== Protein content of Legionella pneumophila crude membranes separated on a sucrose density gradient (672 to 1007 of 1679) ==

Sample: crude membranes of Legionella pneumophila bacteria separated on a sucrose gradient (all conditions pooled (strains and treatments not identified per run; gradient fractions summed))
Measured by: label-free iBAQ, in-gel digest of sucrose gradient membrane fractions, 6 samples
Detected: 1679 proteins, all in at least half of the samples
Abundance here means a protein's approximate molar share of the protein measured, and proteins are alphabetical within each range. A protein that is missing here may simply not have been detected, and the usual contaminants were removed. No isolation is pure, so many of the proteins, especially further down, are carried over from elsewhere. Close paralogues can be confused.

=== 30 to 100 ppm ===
Aminotransferase (aatA); Adenylate kinase (adk); Alkyl hydroperoxide reductase AhpD (ahpD); Alanine--tRNA ligase (alaS); Acetylornithine aminotransferase (argD); Arginine--tRNA ligase (argS); Aspartate-semialdehyde dehydrogenase (asd); Aspartate--tRNA(Asp/Asn) ligase (aspS); 3-hydroxybutyrate dehydrogenase (bdhA); Biotin synthase (bioB); Virulence regulator BipA (bipA); Cadmium translocating P-type ATPase CadA (cadA-1); Carbamoyl-phosphate synthase large chain (carB); Curved DNA binding protein DnaJ (cbpA).
Phosphatidate cytidylyltransferase (cdsA); Cyclopropane fatty acid synthase (cfa); Cytidylate kinase (cmk); Dephospho-CoA kinase (coaE); 3-demethoxyubiquinol 3-hydroxylase (coq7); Cell division coordinator CpoB (cpoB); Apolipoprotein N-acyltransferase (cutE); 2,3,4,5-tetrahydropyridine-2,6-dicarboxylate N-succinyltransferase (dapD); D-alanine--D-alanine ligase (ddl); RNA polymerase-binding transcription factor DksA (dksA); Chromosomal replication initiator protein DnaA (dnaA); Replicative DNA helicase (dnaB); DNA polymerase III subunit gamma/tau (dnaZX); Type 4 apparatus protein DotN (dotN).
Multifunctional virulence effector protein DrrA (drrA); Deoxyuridine 5'-triphosphate nucleotidohydrolase (dut); Enolase (eno); GTPase Era (era); 3-oxoacyl-[acyl-carrier-protein] synthase 3 (fabH); Transcriptional regulator FleQ (fleQ); Sigma 54-dependent response regulator (fleR); Flagellar P-ring protein (flgI); Signal recognition particle receptor FtsY (ftsY); Fumarate hydratase class II (fum); Glycine cleavage system H protein (gcvH); Probable glycine dehydrogenase (decarboxylating) subunit 1 (gcvPA); Aminomethyltransferase (gcvT); Adenylate/guanylate cyclase transmembrane protein (gidA).
Lactoylglutathione lyase (gloA); Glutamate--tRNA ligase (gltX); Serine hydroxymethyltransferase (glyA); Glutathione reductase (gor); Glutathione synthetase (gshB); DNA gyrase subunit A (gyrA); GTPase HflX (hflX); RNA-binding protein Hfq (hfq); Histidinol-phosphate aminotransferase 2 (hisC2); Imidazole glycerol-phosphate synthase (hisF); Imidazole glycerol phosphate synthase subunit HisH 1 (hisH1); Histidine biosynthesis bifunctional protein HisIE (hisI); HIT family hydrolase (hit); Protease HtpX (htpX).
Urocanate hydratase (hutU); IcmH (DotU) (icmH); IcmM (DotJ) (icmM); Type 4 adapter protein IcmS (icmS); Isoleucine--tRNA ligase (ileS); Cysteine desulfurase IscS (iscS); 2-amino-3-ketobutyrate coenzyme A ligase (kbl); 3-deoxy-D-manno-octulosonic acid transferase (kdtA); Ankyrin repeat-containing protein (legA12); Kinectin 1 (Kinesin receptor) (legC3); Thaumatin domain-containing protein (legT); Interaptin (lepA); Leucine--tRNA ligase (leuS); Transmembrane protein (lpg0014).
Uncharacterized protein (lpg0030); Peptidase M12B domain-containing protein (lpg0041); Class I SAM-dependent methyltransferase (lpg0065); Glutamate synthase (lpg0074); Dot/Icm T4SS effector (lpg0090); Cytosolic IMP-GMP specific 5-nucleotidase (lpg0095); 2-oxoacid dehydrogenase acyltransferase catalytic domain-containing protein (lpg0110); Lytic transglycosylase MltA domain-containing protein (lpg0134); Oligopeptidase A (lpg0141); ParD-like antitoxin of type II toxin-antitoxin system (lpg0158); PepSY domain-containing protein (lpg0165); Amine oxidase, flavin containing (lpg0183); Uncharacterized protein (lpg0201); Toxin secretion ABC transporter HlyB/MsbA family ATP-binding protein (lpg0224).
Uncharacterized protein (lpg0247); Outer membrane channel protein (lpg0255); Methyltransferase domain-containing protein (lpg0282); Oxidoreductase, short chain dehydrogenase/reductase family (lpg0286); Glutamate--cysteine ligase (lpg0378); Ribosomal protein S6 modification protein (lpg0379); Transport permease protein (lpg0387); Multidrug resistance efflux pump PmrA (lpg0430); Zinc metalloprotease (lpg0467); Endo-1,4 beta-glucanase (lpg0482); Leucine-, isoleucine-, valine-, threonine-, and alanine-binding protein (lpg0498); Phosphatidylcholine hydrolyzing phospholipase (lpg0502); Gamma-glutamyltranspeptidase (lpg0549); 5-formyltetrahydrofolate cyclo-ligase (lpg0593).
ATP transporter, ABC binding component, ATP-binding protein (lpg0602); Alcohol dehydrogenase (NADP-dependent, zinc-type) (lpg0612); Major facilitator family transporter (lpg0638); Uncharacterized protein (lpg0642); Tryptophan/tyrosine permease (lpg0655); Tryptophan/tyrosine permease (lpg0656); ABC transporter permease protein (lpg0660); Arginine ABC transporter, periplasmic binding protein (lpg0678); Lipoprotein, putative (lpg0681); Proton/sodium-glutamate symport protein (lpg0718); Methyltransferase domain-containing protein (lpg0747); NAD dependent epimerase/dehydratase, UDP-glucose-4-epimerase (lpg0761); Uncharacterized protein (lpg0774); Glycosyl transferase (lpg0778).
Phosphoenolpyruvate synthase (lpg0805); ABC transporter, permease protein (lpg0850); Uncharacterized protein (lpg0854); Cytochrome c-type biogenesis protein (lpg0863); Acyl CoA dehydrogenase, short chain specific (lpg0868); 3-hydroxyisobutyryl Coenzyme A hydrolase (lpg0869); 3-hydroxyisobutyryl Coenzyme A hydrolase (lpg0870); Uncharacterized protein (lpg0880); Sodium:dicarboxylate symporter (lpg0886); Hydrolase, isochorismatase family (lpg0904); 3-oxoacyl-(Acyl carrier protein) reductase (lpg0905); LidA (lpg0940); AMP-binding protein (lpg0953); DUF4785 domain-containing protein (lpg0956).
Peptide ABC transporter, permease protein (lpg0960); Peptide ABC transporter, permease protein (lpg0961); Amino acid permeases (lpg0970); Cobalt/zinc/cadmium efflux RND transporter, permease protein HelA (lpg1008); Cadmium efflux ATPase (lpg1010); Secreted protein (lpg1016); Chemiosmotic efflux system C protein C (lpg1027); Putative S-isoprenylcysteine methyltransferase (lpg1040); Cold shock domain family protein (lpg1060); Uncharacterized protein (lpg1061); Chemiosmotic efflux system B protein C (lpg1094); Uncharacterized protein (lpg1113); Lipase B (lpg1157); Uncharacterized protein (lpg1183).
Transcriptional regulator MarR family (lpg1208); Transporter, LysE family (lpg1211); Proteinase inhibitor I42 chagasin domain-containing protein (lpg1279); DNA-binding response regulator (lpg1292); Type II secretory pathway protein E (lpg1319); Glucosyltransferase Lgt1 (lpg1368); Oxidoreductase (lpg1372); Major facilitator family transporter (lpg1404); Aminotransferase (lpg1424); Phosphate starvation-inducible protein PhoH (lpg1441); Hypothetical membrane protein (lpg1458); Rtn protein (lpg1469); Potassium efflux system KefA (lpg1479); Uncharacterized protein (lpg1489).
Sodium/hydrogen antiporter (lpg1507); Purine/pyrimidine phosphoribosyltransferase (lpg1519); Putative phosphoenolpyruvate synthase regulatory protein (lpg1528); Beta-lactamase (lpg1618); Copper efflux ATPase (lpg1626); NG,NG-dimethylarginine dimethylaminohydrolase (lpg1657); Membrane protein (lpg1659); Tpr (lpg1702); Transmembrane protein (lpg1755); Phosphodiester glycosidase domain-containing protein (lpg1772); Outer membrane protein (lpg1806); Periplasmic protein (lpg1807); SAM-dependent methyltransferase (lpg1823); Acyl CoA dehydrogenase (lpg1824).
Enoyl CoA hydratase/isomerase (Crotonase) (lpg1828); Acyl CoA carboxylase subunit alpha subunit (lpg1829); Acetoacetyl CoA synthetase (lpg1831); Glutamate-cysteine ligase (lpg1847); SPOR domain-containing protein (lpg1876); Lipase (lpg1889); Uncharacterized protein (lpg1892); Glutathione-regulated potassium efflux system (lpg1897); Methoxymalonyl CoA synthase (lpg1936); Organic hydroperoxide resistance protein OsmC, predicted redox protein, regulator of sulfide bond formation (lpg1971); Type IV secretion protein Dot (lpg1972); Polysaccharide deacetylase (lpg1993); Putative pterin-4-alpha-carbinolamine dehydratase (lpg1999); Transporter, permease (lpg2032).
Cation efflux family protein (lpg2034); ABC transporter, permease (lpg2047); Uncharacterized protein (lpg2060); L,D-TPase catalytic domain-containing protein (lpg2127); Chemiosmotic efflux system protein A (CzcA) (lpg2134); Chemiosmotic efflux system protein B (lpg2135); Pyridoxamine 5-phosphate oxidase (lpg2139); Sid related protein-like (lpg2154); Uncharacterized protein (lpg2160); DUF3141 domain-containing protein (lpg2161); IcmL-like (lpg2190); Small HspC2 heat shock protein (lpg2192); Sulfate transporter (lpg2193); Alginate O-acetylation protein (lpg2204).
Purine NTPase, putative (lpg2216); TPR repeat protein, protein-protein interaction (lpg2222); Expressed protein (GH3 homolog) (lpg2225); Sterol desaturase (lpg2235); GTP cyclohydrolase II riboflavin biosynthesis (lpg2241); Dot/Icm T4SS effector (lpg2248); Flavohemoglobin expression-modulating QEGLA motif protein (lpg2313); Transmembrane protein (lpg2317); Uncharacterized protein (lpg2328); Membrane associated zinc metalloprotease (lpg2333); GatB/YqeY domain-containing protein (lpg2359); Hypothetical virulence protein (lpg2399); DUF4116 domain-containing protein (lpg2409); Outer membrane protein beta-barrel domain-containing protein (lpg2417).
SdbC (lpg2482); Ankyrin repeat protein (lpg2505); Pyrroloquinoline quinone (Coenzyme PQQ) biosynthesis protein C (lpg2507); Major facilitator family transporter (lpg2516); Type IV secretion protein Dot (lpg2527); Signal peptide protein, LysM domain protein (lpg2596); Acyltransferase (lpg2600); Serine aminopeptidase S33 domain-containing protein (lpg2604); Acid phosphatase, class B (lpg2621); Permease (lpg2629); Octaprenyl diphosphate synthase IspB (lpg2656); Dienelactone hydrolase family protein (lpg2665); Zinc protease (Peptidase, M16 family) (lpg2671); Dienelactone hydrolase family protein (lpg2685).
Heptosyl transferase, glycosyltransferase family 9 protein (lpg2695); NADH-dependent flavin oxidoreductase, Oye family (lpg2722); Cation efflux system protein (lpg2739); Mg2+ and Co2+ transporter CorB, hemolysin (lpg2763); O-acetyltransferase (lpg2799); Coiled-coil protein (lpg2806); Peroxiredoxin, AhpC/TSA family protein (lpg2840); Inosine 5-monophosphate dehydrogenase (lpg2843); Hypothetical histidine-rich protein (lpg2844); Uncharacterized protein (lpg2854); Ubiquinone biosynthesis accessory factor UbiJ (lpg2904); Lipoprotein (lpg2924); Outer membrane efflux protein (lpg2925); Hypothetical BNR/Asp box repeat protein (lpg2939).
Uncharacterized protein (lpg2975); Acyl-[acyl-carrier-protein]--UDP-N-acetylglucosamine O-acyltransferase (lpxA); Tetraacyldisaccharide 4'-kinase (lpxK); Aspartokinase (lysC); Lysine--tRNA ligase (lysS); Mercuric reductase (merA1); Cystathionine beta-lyase (metC); Methionine--tRNA ligase (metG); tRNA-2-methylthio-N(6)-dimethylallyladenosine synthase (miaB); Probable septum site-determining protein MinC (minC); Flagellar motor protein MotA (motA); Iron-sulfur cluster carrier protein (mrp); ATP-dependent lipid A-core flippase (msbA); UDP-N-acetylglucosamine 1-carboxyvinyltransferase (murA).
UDP-N-acetylmuramate--L-alanine ligase (murC); Nicotinate-nucleotide pyrophosphorylase (nadC); N,N'-diacetyllegionaminic acid synthase (neuB); Ribonucleoside-diphosphate reductase subunit beta (nrdB); NADH-quinone oxidoreductase subunit A (nuoA); Transcription antitermination protein NusB (nusB); Osmotically inducible protein Y (osmY); Uncharacterized protein (paiA); 3-methyl-2-oxobutanoate hydroxymethyltransferase (panB); DNA topoisomerase 4 subunit B (parE); Peptidoglycan D,D-transpeptidase MrdA (pbpA); Probable cytosol aminopeptidase (pepA); Aminopeptidase N (pepN); Metallopeptidase PepO, peptidase, M13 family (pepO).
Xaa-Pro aminopeptidase (pepP); Ubiquinol-cytochrome c reductase iron-sulfur subunit (petA); Phenylalanine--tRNA ligase alpha subunit (pheS); Phenylalanine--tRNA ligase beta subunit (pheT); Type IV pilus biogenesis protein PilM (pilM); Proline iminopeptidase (pip); Phenol hydroxylase (poxF); Peptidyl-prolyl cis-trans isomerase (ppiB); Adenylosuccinate synthetase (purA); Adenylosuccinate lyase (purB); Phosphoribosylformylglycinamidine cyclo-ligase (purM); Orotate phosphoribosyltransferase (pyrE); Orotidine 5'-phosphate decarboxylase (pyrF); CTP synthase (pyrG).
Epoxyqueuosine reductase QueH (queH); DNA repair protein RadA (radA); Recombination-associated protein RdgC (rdgC); GTP pyrophosphokinase ((P)ppGpp synthetase I) stringent stress response RelA (relA); Thiol-disulfide oxidoreductase ResA (resA); Glucose-1-phosphate thymidylyltransferase (rfbA); Probable alpha-L-glutamate ligase (rimK); Ribosome maturation factor RimP (rimP); 23S rRNA (guanosine-2-O-)-methyltransferase RlmB (rlmB); Ribosomal RNA large subunit methyltransferase J (rlmJ); Ribose-5-phosphate isomerase A (rpiA); RNA pyrophosphohydrolase (rppH); Uncharacterized protein (rsbV); Ribosomal silencing factor RsfS (rsfS).
Ribosomal RNA small subunit methyltransferase H (rsmH); RNA-splicing ligase RtcB (rtcB); L-serine dehydratase (Iron, sulfur-dependent) (sda-2); Serine--tRNA ligase (serS); SsrA-binding protein (smpB); Sporulation initiation inhibitor protein Soj (soj); L-threonine 3-dehydrogenase (tdh); Transketolase (tktA); TldD protein (tldD); DNA topoisomerase 1 (topA); Tryptophan synthase beta chain (trpB); Indole-3-glycerol phosphate synthase (trpC); Tryptophanyl tRNA synthetase (trpS); tRNA pseudouridine synthase A (truA).
Thioredoxin reductase (trxB1); Tyrosine--tRNA ligase (tyrS); 4-hydroxybenzoate octaprenyltransferase (ubiA); Ubiquinone/menaquinone biosynthesis C-methyltransferase UbiE (ubiE); 2-octaprenyl-6-methoxyphenol hydroxylase (ubiH); Hexosephosphate transport (uhpC); UvrABC system protein A (uvrA); UvrABC system protein B (uvrB); DNA helicase (uvrD); Valine--tRNA ligase (valS); Trp repressor binding protein (wrbA); Ribosome-binding ATPase YchF (ychF); Putative general secretion pathway protein M-type YghD (yghD); NUDIX hydrolase (yrfE).
33 kDa chaperonin (yrfI); Pyridoxal phosphate-dependent enzyme apparently involved in regulation of cell wall biosynthesis (yvfE).

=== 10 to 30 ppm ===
dTDP-4-dehydrorhamnose 3,5-epimerase (lpg0756); Pseudouridine synthase (lpg0814); Nitrilase (lpg0950); Probable transcriptional regulatory protein lpg1286 (lpg1286); Hypothetical thiol-disulfide isomerase and thioredoxins family (lpg1587); Type IV secretion protein Dot (lpg2200); Uncharacterized protein (lpg2577); Leucine aminopeptidase (lpg2634); Uncharacterized protein (lpg2953); UDP-N-acetylmuramoyl-tripeptide--D-alanyl-D-alanine ligase (murF).
Poly(A) polymerase I (pcnB); Sugar transport PTS system phosphocarrier HPr protein (ptsH).